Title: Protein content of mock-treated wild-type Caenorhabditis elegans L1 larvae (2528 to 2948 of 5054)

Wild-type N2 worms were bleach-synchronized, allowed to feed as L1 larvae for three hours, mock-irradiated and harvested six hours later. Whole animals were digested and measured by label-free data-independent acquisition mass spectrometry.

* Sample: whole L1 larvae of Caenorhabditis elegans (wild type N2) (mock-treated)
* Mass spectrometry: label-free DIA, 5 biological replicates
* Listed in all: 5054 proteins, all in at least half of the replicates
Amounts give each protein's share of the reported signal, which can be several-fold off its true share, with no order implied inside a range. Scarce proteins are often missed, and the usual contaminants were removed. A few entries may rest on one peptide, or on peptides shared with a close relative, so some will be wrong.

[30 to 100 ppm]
* AMP-Activated Kinase Beta subunit (aakb-1)
* Anion transporter ABTS-3 (abts-3)
* ACyLtransferase-like (acl-11)
* ACyLtransferase-like (acl-7)
* Acyl-CoA synthetase 7 (acs-7)
* Alpha/beta hydrolase fold-3 domain-containing protein (afmd-2)
* Aryl hydrocarbon receptor Interacting Protein (AIP) Related (aipr-1)
* A Kinase Anchor protein (aka-1)
* ALdehyde deHydrogenase (alh-10)
* ALKylated DNA repair protein AlkB homolog (alkb-8)
* AP-3 complex subunit beta (apb-3)
* Uncharacterized protein (B0261.8)
* WH1 domain-containing protein (B0280.13)
* PRELI/MSF1 domain-containing protein (B0334.4)
* Carbonic anhydrase (bca-2)
* BTB/POZ Domain-containing protein homolog (btbd-10)
* Citramalyl-CoA lyase, mitochondrial (C01G10.7)
* Sensitive to high expression protein 9, mitochondrial (C01H6.8)
* tRNA (guanine(46)-N(7))-methyltransferase (C04F5.8)
* Transcellular chaperone signaling (X)cross tissue (C06A1.2)
* ATP-dependent RNA helicase SUV3 homolog, mitochondrial (C08F8.2)
* C09G4.4 protein (C09G4.4)
* IgGFc_binding domain-containing protein (C12D12.1)
* CUB-like domain-containing protein (C14C11.4)
* Activin_recp domain-containing protein (C15C7.4)
* Uncharacterized protein (C15F1.1)
* UPF0376 protein C17B7.2 (C17B7.2)
* CUB-like domain-containing protein (C17H12.8)
* Conserved domain protein (C18E9.5)
* Alpha-methylacyl-CoA racemase (C24A3.4)
* Gem-associated protein 7 (C24H11.5)
* SNF2 N-terminal domain-containing protein (C25F9.5)
* GST_C_6 domain-containing protein (C25H3.7)
* Uncharacterized protein (C25H3.8)
* Cytochrome c oxidase assembly protein COX20, mitochondrial (C26B2.7)
* asparaginase (C27A7.5)
* JmjC domain-containing protein (C27F2.9)
* protein-disulfide reductase (C30H6.8)
* CCDC93 N-terminal domain-containing protein (C31E10.5)
* FHA domain-containing protein (C32E8.5)
* Inhibitor_I29 domain-containing protein (C33G8.4)
* RNA polymerase II-associated protein 3 (C33H5.8)
* phospholipase A2 (C45B2.6)
* Luc7-like protein 3 (C50D2.8)
* Carboxylic ester hydrolase (C52A10.1)
* NADP-dependent oxidoreductase domain-containing protein (C56G3.2)
* Calsyntenin-1 (casy-1)
* Cyclin-like domain-containing protein (ccnk-1)
* C.Elegans Chromodomain protein (cec-10)
* Cell death abnormality protein 12 (ced-12)
* C. Elegans Homeobox (ceh-100)
* ERCC4 domain-containing protein (CELE_D1025.1)
* Glycosyltransferase 25 family member (CELE_D2045.9)
* DeHydrogenases, Short chain (CELE_DC2.5)
* ShKT domain-containing protein (CELE_F01D5.3)
* Ubiquitin carboxyl-terminal hydrolase (CELE_F07A11.4)
* Triacylglycerol lipase (CELE_F09C8.1)
* C3H1-type domain-containing protein (CELE_F09C8.2)
* Transmembrane protein 199 (CELE_F09E5.11)
* PI31_Prot_N domain-containing protein (CELE_F09E5.7)
* CRIB domain-containing protein (CELE_F09F7.5)
* alpha-1,2-Mannosidase (CELE_F10C2.5)
* Hydrolase_4 domain-containing protein (CELE_F10D2.10)
* Amino acid permease/ SLC12A domain-containing protein (CELE_F10E7.9)
* Membrane protein BRI3 (CELE_F11G11.5)
* ACB domain-containing protein (CELE_F14D7.12)
* EF-hand domain-containing protein (CELE_F16F9.3)
* Fuz_longin_1 domain-containing protein (CELE_F17B5.8)
* WDHD1/CFT4 second beta-propeller domain-containing protein (CELE_F17C11.10)
* MARVEL domain-containing protein (CELE_F17H10.2)
* DUF4440 domain-containing protein (CELE_F19F10.3)
* ShKT domain-containing protein (CELE_F19H8.2)
* Amino acid transporter transmembrane domain-containing protein (CELE_F21D12.3)
* Snurportin-1 (CELE_F23F1.5)
* Pre-mRNA-processing factor 39 (CELE_F25B4.5)
* ADP/ATP translocase (CELE_F25B4.7)
* B box-type domain-containing protein (CELE_F25F8.1)
* H/ACA ribonucleoprotein complex non-core subunit NAF1 (CELE_F25H8.2)
* Succinate dehydrogenase assembly factor 3 (CELE_F25H9.7)
* Suppressor of white apricot N-terminal domain-containing protein (CELE_F28C1.1)
* CB1 cannabinoid receptor-interacting protein 1 (CELE_F29A7.4)
* Serpentine Receptor, class T (CELE_F29B9.8)
* Pre-mRNA-splicing factor 18 (CELE_F32B6.3)
* Protein lilliputian (CELE_F32D1.7)
* CTCHY-type domain-containing protein (CELE_F33A8.4)
* KIF-binding protein (CELE_F33C8.4)
* Protein FAM91A1 (CELE_F33H2.2)
* Prion-like-(Q/N-rich)-domain-bearing protein (CELE_F35B12.3)
* CUB-like domain-containing protein (CELE_F35E12.6)
* Spindle and kinetochore-associated protein 2 (CELE_F35H10.6)
* tRNA-dihydrouridine(16/17) synthase [NAD(P)(+)] (CELE_F36A2.2)
* HAD family phosphatase (CELE_F37H8.3)
* PH domain-containing protein (CELE_F38B7.3)
* Craniofacial development protein 1 (CELE_F39H11.1)
* CBP/p300 homolog (CELE_F40F12.7)
* N-terminal methionine N(alpha)-acetyltransferase NatE (CELE_F40F4.7)
* Cation/H+ exchanger transmembrane domain-containing protein (CELE_F41E7.1)
* MD-2-related lipid-recognition domain-containing protein (CELE_F42A10.7)
* 5'-deoxynucleotidase HDDC2 (CELE_F45F2.9)
* Glutaredoxin domain-containing protein (CELE_F47B8.3)
* Aminopeptidase N-like N-terminal domain-containing protein (CELE_F47B8.8)
* Solute carrier organic anion transporter family member (CELE_F47E1.2)
* DET1- and DDB1-associated protein 1 (CELE_F48C1.5)
* BAT2 N-terminal domain-containing protein (CELE_F52G3.1)
* Conserved plasma membrane protein (CELE_F53B3.5)
* CUB_2 domain-containing protein (CELE_F53C11.1)
* Ovule protein (CELE_F54C9.3)
* Protein KRI1 homolog (CELE_F54C9.9)
* ZM domain-containing protein (CELE_F54D5.15)
* Transmembrane protein (CELE_F55A12.2)
* CRAL-TRIO domain-containing protein (CELE_F55D12.2)
* CUB-like domain-containing protein (CELE_F55G11.2)
* Sulfhydryl oxidase (CELE_F56C11.3)
* BCAS3 WD40 domain-containing protein (CELE_F56C9.10)
* C2H2-type domain-containing protein (CELE_F57C9.4)
* Copper transport protein (CELE_F58G6.7)
* Uncharacterized protein (CELE_F59A2.2)
* TFIIS central domain-containing protein (CELE_F59E12.9)
* Uncharacterized protein (CELE_H11E01.3)
* Gamma-glutamyltranspeptidase 1 (CELE_H14N18.4)
* DUF2428 domain-containing protein (CELE_H24K24.2)
* Vacuolar protein sorting-associated protein 28 homolog (CELE_K04F10.3)
* Integrase zinc-binding domain-containing protein (CELE_K04G7.1)
* Uncharacterized protein (CELE_K09E9.3)
* BPTI/Kunitz inhibitor domain-containing protein (CELE_K11D12.7)
* Mitochondrial transcription termination factor family protein (CELE_K11D2.5)
* Major facilitator superfamily (MFS) profile domain-containing protein (CELE_K11D9.3)
* Secreted protein (CELE_K11H12.8)
* Expressed conserved protein (CELE_M01H9.3)
* Pyroglutamyl-peptidase 1 (CELE_M04C9.3)
* DNA-directed RNA polymerase III subunit RPC9 (CELE_M106.7)
* FHA domain-containing protein (CELE_M4.1)
* DUF4440 domain-containing protein (CELE_R02C2.7)
* Protein asunder (CELE_R02D3.4)
* Cation efflux protein cytoplasmic domain-containing protein (CELE_R02F11.3)
* Myb-binding protein 1A-like protein (CELE_R02F2.7)
* Transmembrane protein 208 (CELE_R05D11.5)
* Sphingomyelin phosphodiesterase 4 (CELE_R05D11.9)
* MSP domain-containing protein (CELE_R05F9.9)
* Protein yippee-like (CELE_R08B4.3)
* Non-lysosomal glucosylceramidase (CELE_R08F11.1)
* riboflavin kinase (CELE_R10H10.6)
* Thyroglobulin type-1 domain-containing protein (CELE_T01D3.3)
* Carboxylic ester hydrolase (CELE_T02B5.3)
* CRAL-TRIO domain-containing protein (CELE_T03F7.7)
* Aminotransferase class I/classII large domain-containing protein (CELE_T04F3.1)
* SH3 domain-containing protein (CELE_T04F8.7)
* PLD phosphodiesterase domain-containing protein (CELE_T05C3.6)
* protein-disulfide reductase (CELE_T05F1.11)
* Nucleolar pre-ribosomal-associated protein 1 C-terminal domain-containing protein (CELE_T05H4.10)
* Major facilitator superfamily (MFS) profile domain-containing protein (CELE_T08B1.1)
* RUN domain-containing protein (CELE_T10B10.3)
* aralkylamine N-acetyltransferase (CELE_T10B5.4)
* Sulfhydryl oxidase (CELE_T10H10.2)
* Exportin-T (CELE_T16G12.6)
* Secretory carrier membrane protein (CELE_T19C4.1)
* BPTI/Kunitz inhibitor domain-containing protein (CELE_T21D12.12)
* Uncharacterized protein (CELE_T21F4.1)
* rRNA biogenesis protein RRP36 (CELE_T22H9.1)
* Putative glycoprotein hormone-beta5 (CELE_T23B12.8)
* Acetyl-coenzyme A transporter 1 (CELE_T26C5.3)
* Molybdopterin synthase catalytic subunit (CELE_T27A3.6)
* EGF-like domain-containing protein (CELE_T28F3.8)
* legumain (CELE_T28H10.3)
* C2H2-type domain-containing protein (CELE_W04D2.4)
* ANK_REP_REGION domain-containing protein (CELE_W05H9.4)
* RNB domain-containing protein (CELE_W06E11.1)
* BTB domain-containing protein (CELE_W07A12.4)
* Williams-Beuren syndrome chromosomal region 16 protein (CELE_W09G3.7)
* Endoplasmic reticulum lectin 1 (CELE_Y105E8A.2)
* DH domain-containing protein (CELE_Y105E8A.25)
* Proton-coupled zinc antiporter SLC30A5 (CELE_Y105E8A.3)
* WD_REPEATS_REGION domain-containing protein (CELE_Y105E8A.8)
* WD repeat-containing protein 11 (CELE_Y110A7A.9)
* Myeloid leukemia factor (CELE_Y17G7B.17)
* hydroxyacylglutathione hydrolase (CELE_Y17G7B.3)
* Evolutionarily conserved signaling intermediate in Toll pathway, mitochondrial (CELE_Y17G9B.5)
* Histidine phosphatase family protein (CELE_Y18H1A.4)
* 3-dehydrosphinganine reductase (CELE_Y37E11AM.3)
* Complex I-B12 (CELE_Y38E10A.24)
* Uncharacterized protein (CELE_Y39E4B.10)
* NACHT_N domain-containing protein (CELE_Y47H9C.8)
* Serine-rich adhesin for platelets (CELE_Y48C3A.12)
* tRNA pseudouridine(55) synthase (CELE_Y48C3A.20)
* SnoaL-like domain-containing protein (CELE_Y48E1C.4)
* Fungal lipase-type domain-containing protein (CELE_Y49E10.18)
* PB1 domain-containing protein (CELE_Y50D4B.1)
* MI domain-containing protein (CELE_Y52B11A.10)
* Uncharacterized protein (CELE_Y53C10A.6)
* Protein YIPF (CELE_Y53C12A.3)
* ATP synthase subunit s-like protein (CELE_Y53G8AR.8)
* DUF148 domain-containing protein (CELE_Y54G2A.32)
* Thioredoxin-like protein (CELE_Y54G2A.75)
* WH2 domain-containing protein (CELE_Y56A3A.6)
* Ras modification protein ERF4 (CELE_Y57G11C.33)
* Protein KTI12 homolog (CELE_Y57G11C.43)
* STING ER exit protein (CELE_Y66D12A.8)
* Early ELOngation arrest (CELE_Y67D2.7)
* Inappropriate Vulval cell Proliferation Homolog (CELE_Y67D8C.3)
* Brix domain-containing protein (CELE_Y69A2AR.1)
* tRNA (guanine(10)-N(2))-methyltransferase TRMT11 (CELE_Y71F9AL.1)
* BON domain-containing protein (CELE_Y71F9AR.4)
* DNA/pantothenate metabolism flavoprotein C-terminal domain-containing protein (CELE_Y71H2AM.6)
* AB hydrolase-1 domain-containing protein (CELE_Y73C8B.2)
* General transcription factor IIH subunit 4 (CELE_Y73F8A.24)
* GPN-loop GTPase 3 (CELE_Y75B8A.14)
* Acyl-coenzyme A thioesterase 8 (CELE_Y87G2A.2)
* diphosphoinositol-polyphosphate diphosphatase (CELE_Y92H12BL.5)
* PRP16 (CELE_Y94H6A.3)
* ShKT domain-containing protein (CELE_ZC434.9)
* DUF155 domain-containing protein (CELE_ZK1010.2)
* Uncharacterized protein (CELE_ZK1127.3)
* Flocculation protein FLO11-like (CELE_ZK154.5)
* CRC domain-containing protein (CELE_ZK287.1)
* SNF-related serine/threonine-protein kinase (CELE_ZK524.4)
* SXP/RAL-2 family protein Ani s 5-like cation-binding domain-containing protein (CELE_ZK596.1)
* NADH:flavin oxidoreductase/NADH oxidase N-terminal domain-containing protein (CELE_ZK742.3)
* SXP/RAL-2 family protein Ani s 5-like cation-binding domain-containing protein (CELE_ZK822.2)
* Ovule protein (CELE_ZK856.16)
* Uncharacterized protein (CELE_ZK899.1)
* CoLlagen with Endostatin domain (cle-1)
* C-type LECtin (clec-150)
* C-type LECtin (clec-4)
* C-type LECtin (clec-83)
* C-type LECtin (clec-85)
* Arf-GAP with ANK repeat and PH domain-containing protein cnt-1 (cnt-1)
* Conserved Oligomeric Golgi (COG) Component (cogc-5)
* COLlagen (col-42)
* COLlagen (col-98)
* Probable cleavage and polyadenylation specificity factor subunit 1 (cpsf-1)
* Cleavage and Polyadenylation Specificity Factor (cpsf-4)
* CU (Copper) ATPase (cua-1)
* CUTiclin-Like (cutl-10)
* Cell surface receptor daf-4 (daf-4)
* DENN domain type RAB GEF (denn-4)
* Diacylglycerol kinase (dgk-1)
* Delta(24)-sterol reductase homolog dhcr-24 (dhcr-24)
* DeHydrogenases, Short chain (dhs-29)
* DeHydrogenases, Short chain (dhs-8)
* DRAP1 corepressor homolog (drap-1)
* Dicer Related Helicase (drh-1)
* DihydroUridine Synthase two homolog (dus-2)
* Downstream of XBP-1 (dxbp-1)
* Probable vesicular glutamate transporter eat-4 (eat-4)
* Early growth response factor homolog 1 (egrh-1)
* Tudor domain-containing protein (ekl-1)
* DNA methyltransferase 1-associated protein 1 (ekl-4)
* RTP1_C1 domain-containing protein (ekl-6)
* Mammalian ELKS/CAST/ERC/Rab6 interacting protein homolog (elks-1)
* Ectopic P Granules (epg-7)
* Enhancer of rudimentary homolog 2 (erh-2)
* RRM domain-containing protein (exc-7)
* Cysteine-rich protein 1 (exc-9)
* EXOSome (Multiexonuclease complex) component (exos-3)
* Fatty Acid/Retinol binding protein (far-8)
* F-box C protein (fbxc-51)
* F-box C protein (fbxc-52)
* ForKHead transcription factor family (fkh-7)
* FLi1-Associated Protein homolog (flap-1)
* FRL (Formin Related gene in Leukocytes) homolog (frl-1)
* Gon-2 Extragenic Modifier (gem-4)
* YEATS domain-containing protein (gfl-1)
* Gamma-tubulin complex component (gip-1)
* Putative polypeptide N-acetylgalactosaminyltransferase 10 (gly-10)
* Glutathione S-Transferase (gst-11)
* Glutathione S-Transferase (gst-40)
* GTL-1 (gtl-1)
* HAlF transporter (PGP related) (haf-7)
* HECT and RCC domain E3 ubiquitin ligase (herc-1)
* Heterodimeric GTPase Activating Protein subunit (hgap-1)
* Heterodimeric GTPase Activating Protein subunit (hgap-2)
* HMG box domain-containing protein (hmg-20)
* Maestro heat-like repeat-containing protein family member 1 homolog (hpo-27)
* Major sperm protein (hpo-28)
* Yeast Homolog UDP-Gal Transporter (hut-1)
* Inner Mitochondrial Membrane Protease (immp-1)
* INSOmniac (Drosophila sleep affecting) homolog (inso-1)
* INtegrator complex SubuniT 1 homolog (inst-1)
* Intracellular phospholipase A1 (ipla-1)
* Intracelllar PhosphoLipase A family (ipla-6)
* Infection Response protein (irg-4)
* Juxtamembrane domain-associated catenin (jac-1)
* Potassium/chloride cotransporter 3 (kcc-3)
* E3 ubiquitin-protein ligase kcmf-1 (kcmf-1)
* Kinesin-like protein klp-19 (klp-19)
* Kinetochore NuLl (knl-3)
* Lysosomal amino acid transporter 1 (laat-1)
* Beta-LACTamase domain containing (lact-3)
* NF-kappa-B-activating protein C-terminal domain-containing protein (let-504)
* Protein lin-10 (lin-10)
* F-box/WD repeat-containing protein lin-23 (lin-23)
* Uncharacterized protein (lin-37)
* LIN-65L (lin-65)
* LiPid Depleted (lpd-3)
* LiPocalin-Related protein (lpr-5)
* 1D304 (lron-11)
* STI1 domain-containing protein (lsy-22)
* Lim and transglutaminase domain protein ltd-1 (ltd-1)
* MADF domain transcription factor (madf-3)
* MADF domain transcription factor (madf-9)
* MAEA (MAcrophage Erythroblast Attacher protein) homolog (maea-1)
* MAGUK family (magu-4)
* alpha-1,2-Mannosidase (mans-1)
* Serine/threonine-protein kinase max-2 (max-2)
* Methyl-CpG BinDing protein (mbd-2)
* Papilin (mec-1)
* Alpha-tubulin N-acetyltransferase 1 (mec-17)
* AMP-binding domain-containing protein (mec-18)
* Protein memo-1 homolog (memo-1)
* MIF-like protein mif-2 (mif-2)
* Rac-like GTPase (mig-2)
* MethylMalonic Aciduria type B homolog (mmab-1)
* Yeast MMS related (mms-19)
* MNAT (Menage a trois) TFIIH subunit (mnat-1)
* MOlybdenum Cofactor biosynthesis (moc-1)
* ABC-type glutathione-S-conjugate transporter (mrp-1)
* Multidrug resistance protein mrp-7 (mrp-7)
* Ribosomal protein (mrpl-36)
* Mitochondrial Ribosomal Protein, Small (mrps-33)
* MSH (MutS Homolog) family (msh-6)
* N-acyl-phosphatidylethanolamine-hydrolyzing phospholipase D 1 (nape-1)
* NAD-capped RNA hydrolase ndx-9 (ndx-9)
* Na(+)/H(+) exchanger protein 2 (nhx-2)
* Neuropeptide-Like Protein (nlp-9)
* GDP-fucose transporter (nstp-10)
* Nucleosome-remodeling factor subunit NURF301-like (nurf-1)
* Oxysterol Binding protein (OSBP) Related (obr-3)
* Protein orai (orai-1)
* Protein containing ALS2cr12 (ALS2CR12) domain (pals-38)
* Protein-L-isoaspartate O-methyltransferase (pcm-1)
* Pyruvate Dehydrogenase Phosphatase homolog (pdp-1)
* Pyruvate Dehydrogenase Phosphatase Regulatory subunit (pdpr-1)
* P-glycoprotein 14 (pgp-14)
* Multidrug resistance protein pgp-3 (pgp-3)
* PHAryngeal gland Toxin-related (phat-2)
* Intestinal acid PHOsphatase (pho-7)
* PIS (Pax-2, IA-1/6, Smad-2 interacting protein) homolog (pis-1)
* CDP-diacylglycerol--inositol 3-phosphatidyltransferase (pisy-1)
* Phosphoinositide phospholipase C (plc-4)
* Phosphoinositide phospholipase C (pll-1)
* Serine/threonine-protein phosphatase 4 regulatory subunit 1 (ppfr-1)
* Putative prenylated protein tyrosine phosphatase (PRL-1)
* PRotein arginine MethylTransferase (prmt-6)
* PeRoXisome assembly factor (prx-3)
* Glutamine-dependent NAD(+) synthetase (qns-1)
* RABaptiN (Rab effector) (rabn-5)
* REPS (RalBP1-associated Eps domain-containing protein) homolog (reps-1)
* RFC (DNA replication factor) family (rfc-1)
* Regulator of G protein Signaling (rgs-4)
* RNP (RRM RNA binding domain) containing (rnp-5)
* RNA Polymerase II (B) subunit (rpb-12)
* RNA Polymerase, Class III (C) (rpc-25)
* DNA-directed RNA polymerase subunit (rpoa-12)
* R-Seven Binding Protein (R7BP) homolog (rsbp-1)
* Ras association domain-containing protein 1 homolog (rsf-1)
* Suppressor of activated egl-4 protein 1 (saeg-1)
* Piwi-like protein (sago-1)
* Sensory AXon guidance (sax-2)
* Suppressor of Constitutive Dauer formation (scd-1)
* Yeast SEC homolog (sec-12)
* SET (Trithorax/polycomb) domain containing (set-29)
* SET (Trithorax/polycomb) domain containing (set-30)
* Protein seu-1 (seu-1)
* SURF1-like protein (sft-1)
* DNA replication complex GINS protein SLD5 (sld-5)
* Transcription factor sma-9 (sma-9)
* Suppressor with Morphological effect on Genitalia (smg-3)
* Suppressor with Morphological effect on Genitalia (smg-4)
* SMN (Survival of Motor Neuron protein) Related (smr-1)
* SyNapTotagmin (snt-4)
* Spastin homolog (spas-1)
* SynTrophiN (stn-2)
* SULfatase domain protein (sul-2)
* SUPpressor (sup-37)
* SUppressor of Tau pathology (sut-1)
* Zinc finger protein syd-9 (syd-9)
* Synaptogenesis protein syg-2 (syg-2)
* Temporal Asymmetry between Division of Sister cells (tads-1)
* Interferon regulatory factor 2-binding protein 1 & 2 zinc finger domain-containing protein (tag-260)
* BPTI/Kunitz inhibitor domain-containing protein (tag-290)
* Uncharacterized protein (tag-296)
* Probable phospholipid-transporting ATPase tat-5 (tat-5)
* TBC (Tre-2/Bub2/Cdc16) domain family (tbc-3)
* TBC (Tre-2/Bub2/Cdc16) domain family (tbc-9)
* TFIIE-alpha protein (TFIIE-alpha)
* Transcription Factor ThreeC subunit (GTF3C homolog) (tftc-3)
* Trans-Golgi Network protein homolog (tgn-38)
* Tousled-Like Kinase (tlk-1)
* Protein tost-1 (tost-1)
* TPX2 (Targeting Protein for Xenopus Klp2)-Like (tpxl-1)
* Translocating chain-associated membrane protein (tram-1)
* Trehalase (tre-3)
* Probable thioredoxin-2 (trx-2)
* Protein tsct-1 (tsct-1)
* TeTratriCopeptide repeat domain protein related (ttc-7)
* TransThyretin-Related family domain (ttr-53)
* UBiquitin Conjugating enzyme (ubc-15)
* UBiquitin Conjugating enzyme (ubc-26)
* Ubiquitin carboxyl-terminal hydrolase (ubh-1)
* UDP-GlucuronosylTransferase (ugt-12)
* UDP-GlucuronosylTransferase (ugt-13)
* UDP-glucuronosyltransferase (ugt-16)
* UDP-GlucuronosylTransferase (ugt-31)
* UDP-GlucuronosylTransferase (ugt-45)
* UDP-glucuronosyltransferase (ugt-5)
* UDP-glucuronosyltransferase (ugt-61)
* WH1 domain-containing protein (unc-34)
* Voltage-dependent calcium channel unc-36 (unc-36)
* Septin (unc-61)
* Homeobox protein unc-62 (unc-62)
* RRM domain-containing protein (unc-75)
* Protein kinase domain-containing protein (unc-82)
* Ubiquitin Specific Protease (usp-50)
* Related to yeast Vacuolar Protein Sorting factor (vps-25)
* WASP (Actin cytoskeleton modulator) homolog (wsp-1)
* X-BoX promoter element regulated (xbx-6)
* DM13 domain-containing protein (XG314)
* XPD (Xeroderma Pigmentosum complementation group D) related (xpd-1)
* Tyrosine--tRNA ligase (yars-2)
* Zinc Finger Protein (zfp-3)
* Serine/threonine-protein kinase zyg-8 (zyg-8)